VIT_18s0001g02470 L-ascorbate peroxidase in Vitis vinifera

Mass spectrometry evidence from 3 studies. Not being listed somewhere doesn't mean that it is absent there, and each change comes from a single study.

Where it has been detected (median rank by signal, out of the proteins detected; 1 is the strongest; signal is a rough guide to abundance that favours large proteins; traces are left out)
- leaf [rank 200 of 2900 (1 study)]
- berry skin [rank 130 of 1000 (1 study)]
- leaf (Vitis vinifera with Grapevine red blotch virus) [rank 240 of 3000 (1 study)]
- berry skin (Vitis vinifera with Vitis berlandieri with Vitis riparia) [rank 170 of 1000 (1 study)]
- leaf petiole (Vitis vinifera with Grapevine red blotch virus) [rank 360 of 4000 (1 study)]
- leaf petiole [rank 400 of 3900 (1 study)]
- berry skin (Vitis vinifera with Vitis labrusca) [rank 220 of 820 (1 study)]
- young leaf [rank 410 of 2400 (1 study)]
- young leaf (Vitis vinifera with Grapevine red blotch virus) [rank 430 of 2400 (1 study)]
- berry mesocarp [rank 350 of 1400 (1 study)]